== TGGT1_249850 (GAP40 protein), Toxoplasma gondii ==

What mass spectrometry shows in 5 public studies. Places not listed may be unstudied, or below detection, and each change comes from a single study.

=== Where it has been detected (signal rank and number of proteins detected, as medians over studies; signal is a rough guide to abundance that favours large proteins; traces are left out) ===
tachyzoites: #440 of 4400 (3 studies, 320 to 1700)
cultured cells: #600 of 2600 (1 study)

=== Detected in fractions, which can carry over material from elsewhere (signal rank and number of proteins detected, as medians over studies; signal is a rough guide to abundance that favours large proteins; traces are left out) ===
tachyzoites, cytoskeleton: #110 of 980 (1 study)

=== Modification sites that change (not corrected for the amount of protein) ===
T11 phosphorylation (TGGT1_249850): RON13 knock-down vs parental ΔKu80 strain — extracellular RH ΔKu80 Toxoplasma gondii tachyzoites harvested from human foreskin fibroblast cultures — 3.4x higher (n=4)